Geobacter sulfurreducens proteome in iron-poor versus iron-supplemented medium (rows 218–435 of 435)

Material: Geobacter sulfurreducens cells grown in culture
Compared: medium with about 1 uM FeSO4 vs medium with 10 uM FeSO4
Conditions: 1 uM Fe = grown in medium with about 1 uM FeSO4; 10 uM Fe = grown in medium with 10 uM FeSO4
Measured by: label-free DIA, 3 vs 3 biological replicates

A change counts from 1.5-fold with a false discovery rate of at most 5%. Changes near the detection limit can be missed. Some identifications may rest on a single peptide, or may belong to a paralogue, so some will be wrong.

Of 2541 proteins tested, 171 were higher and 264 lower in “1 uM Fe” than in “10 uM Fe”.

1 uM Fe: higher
gene	protein	fold	replicates agreeing	q
GSU3245	DNA-directed DNA polymerase	1.7x	3/3	0.01
GSU0472	SRPBCC domain protein	1.7x	3/3	0.007
nifS-2	Cysteine desulfurase	1.7x	3/3	0.002
GSU0028	Biopolymer transport membrane proton channel, TolQ-related protein	1.7x	3/3	0.004
yhcC-2	Radical SAM domain iron-sulfur cluster-binding oxidoreductase, TIGR01212 family	1.7x	3/3	0.04
GSU2669	Histidine kinase	1.6x	3/3	0.008
GSU3280	Thioredoxin-related protein disulfide reductase, putative	1.6x	3/3	0.01
GSU2664	Efflux pump, RND family, inner and outer membrane proteins	1.6x	3/3	0.03
GSU0982	Phage protein D, putative	1.6x	3/3	0.002
GSU0695	Phospholipase C/D domain-containing protein	1.6x	3/3	0.02
gmhA	Phosphoheptose isomerase	1.6x	3/3	0.002
sco	Cytochrome c oxidase, coo3-type, synthesis factor	1.6x	3/3	0.02
GSU1367	Transcriptional regulator, AbiEi antitoxin, Type IV TA system	1.6x	3/3	0.002
GSU1482	Protein CyaE	1.6x	3/3	0.02
GSU2667	Histidine kinase	1.6x	3/3	0.005
GSU3283	Heme exporter protein C	1.6x	3/3	0.006
kdpB	Potassium-transporting ATPase ATP-binding subunit	1.6x	3/3	0.004
GSU2322	Polyketide cyclase	1.6x	3/3	0.03
hemN	Heme chaperone HemW	1.6x	3/3	0.02
rsbW	Anti-sigma factor, protein serine/threonine kinase	1.6x	3/3	0.01
glnB	Nitrogen regulatory protein P-II	1.6x	3/3	0.003
GSU0207	Cold shock DNA/RNA-binding protein	1.6x	3/3	0.003
GSU2455	Uncharacterized protein	1.6x	3/3	0.03
GSU1154	Surface repeat protein, putative	1.6x	3/3	0.008
GSU1213	DUF3300 domain-containing protein	1.6x	3/3	0.01
GSU1611	Efflux pump, RND family, inner membrane protein, AcrB/AcrD/AcrF family	1.6x	3/3	0.03
GSU1377	Enoyl-CoA hydratase/isomerase	1.6x	3/3	0.003
hypB	Hydrogenase accessory protein HypB	1.6x	3/3	0.0006
GSU1876	Cache_2 domain-containing protein	1.6x	3/3	0.02
GSU2412	DAC domain-containing protein	1.6x	3/3	0.02
ybhS	ABC transporter, membrane protein	1.6x	3/3	0.04
GSU1572	RibD_C domain protein	1.6x	3/3	0.03
GSU0253	Nitrogen regulation protein B	1.6x	3/3	0.03
GSU0596	Response receiver	1.6x	3/3	0.003
GSU2131	Lipoprotein	1.6x	3/3	0.02
GSU1332	Metal ion efflux pump, RND family, inner membrane protein	1.6x	3/3	0.01
GSU2792	SAM-dependent methyltransferase, putative	1.5x	3/3	0.002
GSU1342	Helix-turn-helix transcriptional regulator, LysR family	1.5x	3/3	0.02
GSU2347	DUF481 domain-containing protein	1.5x	3/3	0.02
GSU0912	Uncharacterized protein	1.5x	3/3	0.01
GSU1146	Lipoprotein, putative	1.5x	3/3	0.005
rseP	Zinc metalloprotease	1.5x	3/3	0.008
GSU0366	Helix-turn-helix XRE domain protein	1.5x	3/3	0.01
GSU2325	Cation-translocating P-type ATPase	1.5x	3/3	0.01
GSU0471	Histidine kinase	1.5x	3/3	0.05
GSU2673	Uncharacterized protein	1.5x	3/3	0.005
GSU0250	DUF2721 domain-containing protein	1.5x	3/3	0.02
cpoB	Cell division coordinator CpoB	1.5x	3/3	0.02
ihfB-1	Integration host factor, beta subunit	1.5x	3/3	0.004
GSU0885	BioD and DRTGG domain protein	1.5x	3/3	0.003
thiE	Putative thiamine-phosphate synthase	1.5x	3/3	0.01
GSU2828	Diguanylate cyclase	1.5x	3/3	0.01
GSU2069	HAD superfamily hydrolase	1.5x	3/3	0.02
cdsA	Phosphatidate cytidylyltransferase	1.5x	3/3	0.01
GSU3503	Uncharacterized protein	1.5x	3/3	0.02
GSU3170	Tli4_C domain-containing protein	1.5x	3/3	0.04
GSU0812	Histidine kinase	1.5x	3/3	0.01
GSU2072	[acyl-]glycerolphosphate acyltransferase	1.5x	3/3	0.01
hspA-2	ATP-independent chaperone, alpha-crystallin/Hsp20 family	1.5x	3/3	0.03
GSU2750	Response regulatory domain-containing protein	1.5x	3/3	0.02
murA	UDP-N-acetylglucosamine 1-carboxyvinyltransferase	1.5x	3/3	0.004
degQ	Periplasmic serine endoprotease DegP-like	1.5x	3/3	0.004
GSU2461	YtxH domain-containing protein	1.5x	3/3	0.01

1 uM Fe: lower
gene	protein name	fold	replicates agreeing	q
GSU0673	DUF3108 domain-containing protein	2x	3/3	0.02
IPI:CON_00690298.1		2x	3/3	0.007
yciH	Translation initation factor-related protein YciH	2x	3/3	0.03
GSU1962	Glycosyltransferase	2x	3/3	0.004
hdrB	Heterodisulfide oxidoreductase, CCG domain pair-containing subunit B	2x	3/3	0.01
GSU3059	Radical SAM domain iron-sulfur cluster-binding oxidoreductase	2x	3/3	0.04
hdrE	Heterodisulfide oxidoreductase, iron-sulfur cluster-binding subunit E	2x	3/3	0.009
GSU3330	NADH-dependent flavin oxidoreductase, Oye family	2x	3/3	0.004
yhaM	3'-to-5' exonuclease YhaM	1.9x	3/3	0.002
GSU3428	Cytochrome c, 1 heme-binding site	1.9x	3/3	0.02
ppcE	Cytochrome c	1.9x	3/3	0.02
GSU1959	Exopolysaccharide biosynthesis protein, putative	1.9x	3/3	0.002
GSU3020	Acyltransferase, left-handed parallel beta-helix (Hexapeptide repeat) family, lipoyl attachment domain-containing	1.9x	3/3	0.002
frdA	Succinate dehydrogenase/fumarate reductase, flavoprotein subunit	1.9x	3/3	0.004
GSU0990	Helix-hairpin-helix DNA-binding motif class 1 domain-containing protein	1.9x	3/3	0.003
lpdA-1	Dihydrolipoyl dehydrogenase	1.9x	3/3	0.005
icd	Isocitrate dehydrogenase	1.9x	3/3	0.003
GSU1968	Nucleotidyltransferase, CBS domain pair and CBS domain pair-containing	1.9x	3/3	0.002
nuoK1	NADH-quinone oxidoreductase subunit K 1	1.9x	3/3	0.01
dnaE	DNA polymerase III subunit alpha	1.9x	3/3	0.01
GSU0384	Ferritin-like domain protein	1.9x	3/3	0.003
sfrB	NADPH-Fe(3+) oxidoreductase subunit beta	1.9x	3/3	0.007
GSU3425	DUF2336 domain-containing protein	1.9x	3/3	0.03
GSU1898	Membrane protein, putative	1.9x	3/3	0.002
hpnJ	Radical SAM domain iron-sulfur cluster-binding oxidoreductase with cobalamin-binding-like domain	1.9x	3/3	0.02
GSU1508	Glycosyl hydrolase	1.9x	3/3	0.02
GSU1351	Sulfite reductase subunit, putative	1.8x	3/3	0.004
vorD	2-oxoacid:ferredoxin oxidoreductase, ferredoxin subunit	1.8x	3/3	0.004
GSU1568	zf-TFIIB domain-containing protein	1.8x	3/3	0.006
nuoF-1	NADH dehydrogenase I, F subunit	1.8x	3/3	0.009
GSU1964	Uncharacterized protein	1.8x	3/3	0.002
GSU2934	Cytochrome c	1.8x	3/3	0.02
hdrC	Heterodisulfide oxidoreductase, iron-sulfur cluster-binding subunit C	1.8x	3/3	0.03
nuoD	NADH-quinone oxidoreductase subunit D	1.8x	3/3	0.01
GSU1958	Polysaccharide deacetylase domain protein	1.8x	3/3	0.002
GSU1557	Mechanosensitive ion channel family protein	1.8x	3/3	0.006
pilV-2	Type IV pilus minor pilin PilV	1.8x	3/3	0.03
metC-1	Cystathionine gamma-synthase/beta-lyase	1.8x	3/3	0.002
mdh	Malate dehydrogenase	1.8x	3/3	0.002
GSU1649	Cytochrome b	1.8x	3/3	0.006
GSU1527	UPF0597 protein GSU1527	1.8x	3/3	0.005
GSU3025	ADP-heptose--lipopolysaccharide heptosyltransferase, putative	1.8x	3/3	0.03
GSU0444	Uncharacterized protein	1.8x	3/3	0.03
GSU2364	Mannose-6-phosphate isomerase, putative	1.8x	3/3	0.03
omcI	Lipoprotein cytochrome c	1.8x	3/3	0.04
GSU3437	Histidine kinase	1.8x	3/3	0.001
GSU1650	Cytochrome b/b6 complex, iron-sulfur cluster-binding subunit	1.8x	3/3	0.03
GSU2513	Lipoprotein cytochrome c, 1 heme-binding site	1.8x	3/3	0.01
GSU1049	Ribonuclease Z-related hydrolase	1.8x	3/3	0.04
GSU3370	Helix-turn-helix transcriptional regulator, GntR family	1.8x	3/3	0.008
sfrA	NADPH-Fe(3+) oxidoreductase subunit alpha	1.8x	3/3	0.006
GSU0256	Hemerythrin family protein	1.8x	3/3	0.01
GSU1967	Membrane protein, putative	1.8x	3/3	0.02
GSU3619	Uncharacterized protein	1.8x	3/3	0.01
hoxS	Bidirectional NAD-reducing hydrogenase, small subunit	1.7x	3/3	0.002
GSU3474	Uncharacterized protein	1.7x	3/3	0.002
yyaL	Thioredoxin domain protein YyaL	1.7x	3/3	0.01
nuoG-2	NADH-quinone oxidoreductase	1.7x	3/3	0.008
ftsA	Cell division protein FtsA	1.7x	3/3	0.002
GSU3265	Sulfite reductase, assimilatory	1.7x	3/3	0.004
GSU2645	Cytochrome c	1.7x	3/3	0.03
GSU0946	Sensor diguanylate cyclase/phosphodiesterase, HAMP and PAS domain-containing	1.7x	3/3	0.005
omcG	Cytochrome c	1.7x	3/3	0.02
GSU1071	DUF485 domain-containing protein	1.7x	3/3	0.007
neuB	N-acetylneuraminate synthase	1.7x	3/3	0.002
GSU0793	NosL family protein	1.7x	3/3	0.02
nuoG-1	NADH dehydrogenase I, G subunit	1.7x	3/3	0.009
fabZ-1	(3R)-hydroxyacyl-(Acyl carrier protein) dehydratase	1.7x	3/3	0.05
GSU0478	Ferritin-like domain protein	1.7x	3/3	0.01
ato-1	Succinyl:acetate coenzyme A transferase	1.7x	3/3	0.02
yedY	Periplasmic sulfoxide reductase, catalytic subunit, molybdopterin-binding protein	1.7x	3/3	0.006
GSU3111	Lipoprotein	1.7x	3/3	0.05
GSU1206	Metal-dependent phosphohydrolase, putative	1.7x	3/3	0.02
nuoE-1	NADH dehydrogenase I, E subunit	1.7x	3/3	0.008
nuoH1	NADH-quinone oxidoreductase subunit H 1	1.7x	3/3	0.02
GSU2643	Lipoprotein cytochrome c	1.7x	3/3	0.01
omcB	C-type polyheme cytochrome OmcB	1.7x	3/3	0.005
GSU3362	Uncharacterized protein	1.7x	3/3	0.01
hoxF	Bidirectional NAD-reducing hydrogenase, diaphorase subunit	1.7x	3/3	0.007
GSU0552	Reverse transcriptase	1.7x	3/3	0.003
tklA	Transketolase, A protein	1.7x	3/3	0.007
GSU0118	SH3b domain-containing protein	1.7x	3/3	0.02
GSU1089	Iron-sulfur cluster-binding oxidoreductase	1.7x	3/3	0.009
nuoC	NADH-quinone oxidoreductase subunit C	1.7x	3/3	0.009
GSU2016	Sensor diguanylate cyclase/phosphodiesterase, PAS domain-containing	1.7x	3/3	0.02
por	Pyruvate:ferredoxin/flavodoxin oxidoreductase	1.7x	3/3	0.004
GSU0638	RNA-binding protein	1.7x	3/3	0.02
purF	Amidophosphoribosyltransferase	1.7x	3/3	0.003
GSU1957	Glycosyltransferase, WbnK-like family	1.7x	3/3	0.01
leuC	3-isopropylmalate dehydratase large subunit	1.6x	3/3	0.003
glcD-2	D-lactate/glycolate dehydrogenase, FAD-binding protein, putative	1.6x	3/3	0.004
hoxL	Bidirectional NAD-reducing hydrogenase, large subunit	1.6x	3/3	0.002
dxs1	1-deoxy-D-xylulose-5-phosphate synthase 1	1.6x	3/3	0.0009
hoxU	Bidirectional NAD-reducing hydrogenase, diaphorase subunit	1.6x	3/3	0.005
GSU1471	Cyclic diguanylate phosphodiesterase	1.6x	3/3	0.01
nuoJ-1	NADH-quinone oxidoreductase subunit J	1.6x	3/3	0.01
nifU	Nitrogen fixation protein NifU	1.6x	3/3	0.0005
GSU0542	Diguanylate cyclase	1.6x	3/3	0.001
pfkA	ATP-dependent 6-phosphofructokinase	1.6x	3/3	0.004
GSU1231	Response receiver-related domain protein	1.6x	3/3	0.01
GSU2493	NHL repeat domain protein	1.6x	3/3	0.01
GSU1965	Polysaccharide pyruvyl transferase-related domain protein	1.6x	3/3	0.004
pyrK	Dihydroorotate dehydrogenase B (NAD(+)), electron transfer subunit	1.6x	3/3	0.03
nuoI2	NADH-quinone oxidoreductase subunit I 2	1.6x	3/3	0.008
GSU0274	Cytochrome c, and cytochrome b	1.6x	3/3	0.01
nuoBCD	NADH-quinone oxidoreductase subunit B/C/D	1.6x	3/3	0.02
GSU1972	N-acetylneuraminate cytidylyltransferase	1.6x	3/3	0.002
leuD	Isopropylmalate/citramalate isomerase, small subunit	1.6x	3/3	0.002
trpB	Tryptophan synthase beta chain	1.6x	3/3	0.002
pstS	Phosphate-binding protein	1.6x	3/3	0.004
cheD1	Probable chemoreceptor glutamine deamidase CheD 1	1.6x	3/3	0.03
GSU2940	Rhodanese homology domain pair protein	1.6x	3/3	0.006
GSU1956	Acetyltransferase, GNAT family	1.6x	3/3	0.002
cse1	CRISPR processing complex protein CasA	1.6x	3/3	0.009
cse2	CRISPR processing complex protein CasB	1.6x	3/3	0.01
ogt	Methylated-DNA--[protein]-cysteine S-methyltransferase	1.6x	3/3	0.008
GSU1037	Response receiver-modulated diguanylate cyclase/phosphodiesterase	1.6x	3/3	0.02
moaA	GTP 3',8-cyclase	1.6x	3/3	0.03
asnB	Asparagine synthetase	1.6x	3/3	0.004
gltA	Citrate synthase (unknown stereospecificity)	1.6x	3/3	0.01
omcE	Cytochrome c	1.6x	3/3	0.04
GSU0767	Outer membrane channel, putative	1.6x	3/3	0.03
glgP	Alpha-1,4 glucan phosphorylase	1.6x	3/3	0.004
GSU0165	ATPase AAA-type core domain-containing protein	1.6x	3/3	0.003
GSU0312	PilZ domain protein	1.6x	3/3	0.04
ddl	D-alanine--D-alanine ligase	1.6x	3/3	0.002
GSU1996	Cytochrome c	1.6x	3/3	0.02
GSU0516	TIM alpha/beta-barrel protein	1.6x	3/3	0.03
nuoI1	NADH-quinone oxidoreductase subunit I 1	1.5x	3/3	0.01
GSU1955	Adenylyltransferase, putative	1.5x	3/3	0.004
mosC	Molybdopterin sulfurtransferase MOSC domain protein	1.5x	3/3	0.02
GSU1648	Cytochrome c	1.5x	3/3	0.02
GSU2742	Surface-adhesin protein E-like domain-containing protein	1.5x	3/3	0.002
tmk	Thymidylate kinase	1.5x	3/3	0.01
GSU3358	Uncharacterized protein	1.5x	3/3	0.03
cysE-2	Serine acetyltransferase	1.5x	3/3	0.004
GSU1668	Uncharacterized protein	1.5x	3/3	0.04
GSU0069	Oxidoreductase, iron-sulfur cluster-binding subunit	1.5x	3/3	0.03
hdrF	Heterodisulfide oxidoreductase, NAD(P)H oxidoreductase subunit F	1.5x	3/3	0.004
GSU0986	Phage baseplate outer wedge protein (Acidic lysozyme), putative	1.5x	3/3	0.02
GSU3189	Uncharacterized protein	1.5x	3/3	0.002
GSU1952	Glycosyltransferase, putative	1.5x	3/3	0.009
nuoA1	NADH-quinone oxidoreductase subunit A 1	1.5x	3/3	0.05
omcQ	Lipoprotein cytochrome c	1.5x	3/3	0.01
GSU3152	PAS domain protein	1.5x	3/3	0.001
GSU3371	TIM barrel protein, AP endonuclease family 2/xylose isomerase-like family	1.5x	3/3	0.002
glcF-1	Glycolate oxidase iron-sulfur subunit	1.5x	3/3	0.008
cse4	CRISPR processing complex protein CasC	1.5x	3/3	0.02
GSU1017	Hypoxanthine/guanine phosphoribosyltransferase, putative	1.5x	3/3	0.002
nuoB	NADH-quinone oxidoreductase subunit B	1.5x	3/3	0.02
GSU1048	UPF0225 protein GSU1048	1.5x	3/3	0.01
nfnB	NADH-dependent ferredoxin:NADP+ oxidoreductase, beta subunit	1.5x	3/3	0.02
GSU1966	Aminopeptidase	1.5x	3/3	0.003
metC-2	Cystathionine gamma-synthase/beta-lyase	1.5x	3/3	0.0006
GSU0360	Peptidoglycan-binding outer membrane protein, OMP_b-brl and OmpA domain-containing	1.5x	3/3	0.002